**HSPB8 (Heat shock protein beta-8) in Gallus gallus**

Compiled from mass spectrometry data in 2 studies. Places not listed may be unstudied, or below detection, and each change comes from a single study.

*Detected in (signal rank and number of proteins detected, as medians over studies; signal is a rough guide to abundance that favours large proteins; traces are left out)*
* breast muscle	#280 of 1300 (1 study)

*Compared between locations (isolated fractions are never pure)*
* migrasomes (collagen) vs cell body — Gallus gallus embryo cells — 1.4x lower (n=3)
* migrasomes (trypsin) vs cell body — Gallus gallus embryo cells — 1.5x lower (n=2)